**Fjoh_2960, LVIVD repeat protein in Flavobacterium johnsoniae [A5FFN4]**

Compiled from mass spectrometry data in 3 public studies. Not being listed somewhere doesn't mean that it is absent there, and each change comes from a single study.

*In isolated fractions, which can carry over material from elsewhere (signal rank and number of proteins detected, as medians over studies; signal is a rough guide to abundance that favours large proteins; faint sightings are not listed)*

cultured cells, culture medium  no. 19 of 1200 (1 study)
cultured cells, outer membrane  no. 66 of 1800 (1 study)
cultured cells, membranes  no. 210 of 1700 (2 studies, 160 to 260)
cultured cells, soluble fraction  no. 460 of 2400 (1 study)